Rab12, Ras-related protein Rab-12 in Rattus norvegicus

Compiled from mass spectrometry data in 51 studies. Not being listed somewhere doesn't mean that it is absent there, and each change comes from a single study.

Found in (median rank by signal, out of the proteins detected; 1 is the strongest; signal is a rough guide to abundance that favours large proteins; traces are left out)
* medial prefrontal cortex — no. 770 of 4500 (1 study)
* lateral septum — no. 1000 of 3800 (1 study)
* heart — no. 1200 of 4400 (6 studies, 720 to 2100)
* Sertoli cells — no. 1200 of 4400 (1 study)
* cardiomyocytes — no. 1300 of 4700 (2 studies)
* cerebral cortex — no. 1200 of 3900 (1 study)
* hippocampus — no. 1500 of 4800 (7 studies, 200 to 2400)
* oligodendrocyte precursor cells — no. 1200 of 3400 (1 study)
* medial amygdala — no. 1500 of 4500 (1 study)
* right ventricle — no. 1700 of 5300 (1 study)
* left ventricle — no. 1800 of 5400 (1 study)
* right atrium — no. 1800 of 5700 (1 study)
* left atrium — no. 1800 of 5600 (1 study)
* frontal cortex — no. 2000 of 5800 (2 studies, 1400 to 2500)
* nucleus accumbens — no. 2000 of 5900 (2 studies, 1100 to 2900)
* heart ventricle — no. 1200 of 2100 (1 study)
* heart left ventricle — no. 1600 of 3400 (3 studies, 1000 to 1700)
* glomerulus — no. 2200 of 6200 (1 study)
* cortical neurons — no. 2000 of 4700 (1 study)
* lung — no. 2200 of 5100 (3 studies, 1700 to 2500)
* primitive heart tube — no. 2600 of 7100 (1 study)
* neocortex — no. 1900 of 3300 (1 study)
* spinal cord — no. 2300 of 4900 (3 studies, 1800 to 4000)
* neurointermediate lobe of pituitary — no. 2900 of 7400 (2 studies, 2600 to 3100)
* R28 cells — no. 2400 of 4200 (1 study)
* brain — no. 2000 of 3100 (4 studies, 1500 to 2500)
* testis — no. 2400 of 4200 (2 studies, 2000 to 2800)
* spermatocytes — no. 2500 of 4300 (1 study)
* cerebellum molecular layer — no. 2800 of 5100 (1 study)
* skeletal muscle — no. 2300 of 3400 (1 study)
* bone marrow mesenchymal stromal cells — no. 3400 of 7300 (1 study)
* PC12 cells — no. 2400 of 3600 (1 study)
* spermatids — no. 2600 of 4200 (1 study)
* cerebellar white matter — no. 2900 of 4900 (1 study)
* kidney tubules — no. 3500 of 5900 (1 study)
* cultured neuronal cells — no. 3600 of 6300 (1 study)
* kidney — no. 4400 of 7600 (2 studies, 3900 to 4900)
* heart primordium — no. 4600 of 7200 (1 study)
* INS-1E cells — no. 6300 of 10000 (1 study)

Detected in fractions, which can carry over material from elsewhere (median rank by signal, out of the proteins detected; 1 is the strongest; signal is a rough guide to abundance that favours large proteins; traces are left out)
* brain, synaptic vesicles — no. 140 of 2300 (2 studies, 43 to 250)
* L6 myoblasts, membranes — no. 1600 of 6200 (1 study)

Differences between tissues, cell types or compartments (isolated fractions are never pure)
* Rattus norvegicus brain | synaptic vesicle fraction vs synaptosome fraction | 8.8× higher (n=3)
* Rattus norvegicus INS-1E cells | cytoplasm vs total lysate | 1.6× higher (n=3)
* Rattus norvegicus | tubules vs glomeruli, after ex vivo perifusion | 3.4× lower (n=3)
* Rattus norvegicus | lung vs kidney | 2.4× higher (n=4)
* Rattus norvegicus | leg muscle vs kidney | 2.6× higher (n=4)
* Rattus norvegicus | testis vs kidney | 2.3× higher (n=4)